**3-methyl-2-oxobutanoate dehydrogenase (2-methylpropanoyl-transferring) (BCKDHB), Macaca fascicularis**

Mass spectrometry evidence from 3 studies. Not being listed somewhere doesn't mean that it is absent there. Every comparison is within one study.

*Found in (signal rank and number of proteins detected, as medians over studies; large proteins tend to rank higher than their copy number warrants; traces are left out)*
- sperm [no. 550 of 1500 (1 study)]
- cerebral cortex [no. 3000 of 5300 (1 study)]

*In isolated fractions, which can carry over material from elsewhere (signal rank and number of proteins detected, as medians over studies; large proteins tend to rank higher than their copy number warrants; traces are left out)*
- cerebral cortex, synaptosomes [no. 660 of 7900 (1 study)]